Metabolites in leaf apoplastic wash fluid of mock-treated Arabidopsis thaliana Col-0

Leaves of wild-type Col-0 Arabidopsis plants were infiltrated with DMSO in water as a mock treatment. Eight hours later the extracellular fluid of the leaf, the apoplast, was washed out by infiltrating water containing ribitol and spinning the leaves at low speed. Polar compounds were then derivatized and measured by gas chromatography-mass spectrometry. The apoplast is the space outside the cell membranes, where leaf-colonizing bacteria such as Pseudomonas syringae live and feed.

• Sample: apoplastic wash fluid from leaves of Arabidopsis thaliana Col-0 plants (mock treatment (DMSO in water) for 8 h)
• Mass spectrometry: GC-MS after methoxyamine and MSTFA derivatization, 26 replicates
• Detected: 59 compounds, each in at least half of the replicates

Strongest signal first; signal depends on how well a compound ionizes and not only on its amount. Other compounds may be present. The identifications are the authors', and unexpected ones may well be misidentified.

1. Lactic acid
2. Sucrose
3. Acetoacetic acid
4. Urea
5. Citric acid
6. Glucose
7. Phosphoric acid
8. Fumaric acid
9. Malic acid
10. Fructose
11. Pyruvic acid
12. Glycerol
13. myo-Inositol
14. Serine
15. Alanine
16. Glycine
17. Glutamic acid
18. Threonine
19. Aspartic acid
20. Succinic acid
21. 4-Isopropylbenzoic acid
22. Heptacosane
23. Threose
24. Eicosane
25. 3-Aminoisobutanoic acid
26. 4-Hydroxypyridine
27. Dehydroascorbic acid
28. Glyceric acid
29. Benzyl alcohol
30. Heptadecanoic acid
31. Nonanoic acid
32. 1-Octadecene
33. 5-Hydroxytryptophan
34. Hexadecene
35. Lauric acid
36. Oxalic acid
37. Hypotaurine
38. Valine
39. Pipecolic acid
40. Gentisic acid
41. Methyl beta-D-galactopyranoside
42. 2-Oxobutanoic acid
43. Isoleucine
44. Capric acid
45. Caproic acid
46. Sphingosine
47. Threitol
48. Hydroxyacetone
49. 2-Oxoglutaric acid
50. Thioglycolic acid
51. 2-Hydroxybutyric acid
52. Arabinose
53. Gluconic acid
54. Galactosamine
55. Proline
56. Xylitol
57. Tetracosane
58. Threonic acid
59. 2,3-Dihydroxypyridine

Lactic acid, sucrose, glucose, fructose, urea and organic acids such as citric, malic and fumaric acid rank high, matching an extracellular fluid rich in sugars and organic acids. Amino acids such as serine, alanine, glycine and glutamic acid rank lower. The replicates are two to three repeat injections of each sample, from eight independent experiments. Wash fluid can pick up some contents of cells damaged during infiltration and centrifugation.